Jonah 25Bi (Jon25Bi) in Drosophila melanogaster

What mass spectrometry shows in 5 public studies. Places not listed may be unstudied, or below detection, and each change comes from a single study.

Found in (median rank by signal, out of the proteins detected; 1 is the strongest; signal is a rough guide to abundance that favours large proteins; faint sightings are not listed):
- midgut [no. 880 of 1900 (2 studies, 540 to 1200)]
- whole body [no. 3100 of 5100 (2 studies, 2100 to 4200)]

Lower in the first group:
- dissected guts of adult male Drosophila melanogaster; P. entomophila infection (6 h) vs uninfected: 3.2-fold (n=5)
- dissected guts of adult male Drosophila melanogaster; P. entomophila infection (16 h) vs uninfected: 42-fold (n=5)
- dissected guts of adult female Drosophila melanogaster; P. entomophila infection (16 h) vs uninfected: 29-fold (n=5)
- midguts of w1118 Drosophila melanogaster animals; 0 h RPF vs -4 h RPF: 3.6-fold (n=4)